Rbbp7 – Histone-binding protein RBBP7, Rattus norvegicus

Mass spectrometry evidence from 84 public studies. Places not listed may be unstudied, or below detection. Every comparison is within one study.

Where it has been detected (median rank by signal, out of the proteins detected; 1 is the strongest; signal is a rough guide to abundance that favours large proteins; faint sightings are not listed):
- ovary  #140 of 2400 (1 study)
- INS-1 cells  #260 of 5000 (1 study)
- RCS cells  #220 of 3400 (1 study)
- bone marrow mesenchymal stromal cells  #340 of 7300 (1 study)
- astrocytes  #240 of 3700 (1 study)
- INS-1 832/13 cells  #250 of 3200 (1 study)
- INS-1E cells  #410 of 6300 (2 studies, 400 to 430)
- thymus  #320 of 3800 (1 study)
- heart primordium  #470 of 7200 (1 study)
- spleen  #300 of 2600 (1 study)
- PC12 cells  #380 of 3600 (3 studies, 190 to 480)
- primitive heart tube  #540 of 7100 (1 study)
- atrial cardiomyocytes  #550 of 4400 (1 study)
- cardiomyocytes  #510 of 3500 (4 studies, 390 to 910)
- NR8383 cells  #550 of 3700 (2 studies, 440 to 660)
- cortical neurons  #660 of 4700 (1 study)
- cultured neuronal cells  #800 of 6300 (1 study)
- cardiac fibroblasts  #550 of 2800 (1 study)
- C6 cells  #450 of 1300 (1 study)
- prostate  #830 of 3900 (1 study)
- submandibular gland  #930 of 4700 (1 study)
- NR8383 macrophages  #540 of 1300 (1 study)
- glomerulus  #1200 of 6200 (1 study)
- retina  #430 of 690 (1 study)
- spinal cord  #1200 of 5500 (4 studies, 240 to 2600)
- cardiomyocyte-neuron co-culture  #900 of 2500 (1 study)
- neurointermediate lobe of pituitary  #1500 of 7000 (1 study)
- visual cortex  #800 of 1900 (1 study)
- ependymal cells  #620 of 1100 (1 study)
- frontal cortex  #1400 of 5800 (2 studies, 1200 to 1600)
- lung  #1400 of 5100 (3 studies, 550 to 1500)
- lateral septum  #1200 of 3800 (1 study)
- testis  #1100 of 3000 (4 studies, 530 to 2000)
- colon  #840 of 1800 (1 study)
- trigeminal ganglion  #1400 of 4800 (1 study)
- heart ventricle  #950 of 2100 (1 study)
- hippocampus  #1600 of 6400 (4 studies, 1500 to 4000)
- kidney  #1600 of 5100 (5 studies, 870 to 2000)
- right atrium  #1700 of 5700 (1 study)
- kidney tubules  #1700 of 5900 (1 study)
- bronchoalveolar lavage fluid  #760 of 1100 (1 study)
- left atrium  #1700 of 5600 (1 study)
- medial amygdala  #1600 of 4500 (1 study)
- heart left ventricle  #1300 of 3300 (3 studies, 1200 to 2200)
- left ventricle  #1800 of 5400 (1 study)
- oligodendrocyte precursor cells  #1400 of 3400 (1 study)
- skeletal muscle  #1300 of 2600 (2 studies, 770 to 1800)
- cochlea  #1200 of 2000 (1 study)
- liver  #1500 of 3400 (11 studies, middle half 1100 to 1800)
- heart  #1800 of 4300 (6 studies, 800 to 3200)
- brain  #1500 of 3000 (6 studies, 980 to 1600)
- right ventricle  #2000 of 5300 (1 study)
- primary hepatocytes  #1400 of 2200 (1 study)
- cerebral cortex  #1900 of 3900 (1 study)
- Sertoli cells  #2300 of 4400 (1 study)
- cerebellum molecular layer  #3500 of 5100 (1 study)

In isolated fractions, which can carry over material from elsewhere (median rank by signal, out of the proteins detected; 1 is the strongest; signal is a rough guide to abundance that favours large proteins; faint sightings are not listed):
- INS-1E cells, nucleus  #130 of 9300 (1 study)
- spermatids, manchette  #160 of 1700 (1 study)
- INS-1E cells, membranes  #420 of 9300 (1 study)
- PC12 cells, culture medium  #200 of 1900 (1 study)
- INS-1E cells, cytoplasm  #510 of 6800 (1 study)
- cultured neuronal cells, culture medium  #520 of 2900 (1 study)
- L6 myoblasts, membranes  #1100 of 6200 (1 study)

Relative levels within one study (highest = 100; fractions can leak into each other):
- spleen 100, testis 60, lung 51, kidney 33, down to liver 25
- fractions of INS-1E cells: nucleus 100, whole 19, cytoplasm 18, membranes 16

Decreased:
- thapsigargin 200 nM (16 h) vs untreated, in rat INS-1E insulinoma cells: 1.7-fold (n=2)
- thapsigargin 200 nM (24 h) vs untreated, in rat INS-1E insulinoma cells: 1.7-fold (n=2)
- anti-HMGB1 antibody vs control IgG, intravitreal injection, in retina of Sprague Dawley rats with episcleral vein occlusion-induced elevated intraocular pressure: quantified only in control IgG (n=5)

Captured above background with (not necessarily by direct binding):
- AKAP2 immunoprecipitation vs control IgG, in anti-AKAP2 immunoprecipitations from primary rat cardiac fibroblasts: 26-fold (n=3)

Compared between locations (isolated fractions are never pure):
- defect callus with scaffold vs contralateral bone, diabetic rats, 21 days, in femoral bone tissue of rats: 1.4-fold lower (n=4)
- nucleus vs total lysate, in Rattus norvegicus INS-1E cells: 5-fold higher (n=3)
- skeletal muscle vs liver, both fresh frozen, in Rattus norvegicus: 1.6-fold lower (n=4)
- testis vs liver, both fresh frozen, in Rattus norvegicus: 3-fold higher (n=4)